## Equus caballus HSD17B11 – Estradiol 17-beta-dehydrogenase 11

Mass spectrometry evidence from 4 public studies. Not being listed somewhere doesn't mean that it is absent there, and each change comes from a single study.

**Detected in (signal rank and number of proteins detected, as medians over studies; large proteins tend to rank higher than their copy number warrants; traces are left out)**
endometrium | rank 1100 of 2000 (1 study)
superficial digital flexor tendon | rank 1800 of 4600 (1 study)
deep digital flexor tendon | rank 1700 of 3900 (1 study)
articular cartilage | rank 1600 of 3000 (1 study)
common digital extensor tendon | rank 1800 of 3800 (1 study)
right atrium | rank 3300 of 4800 (1 study)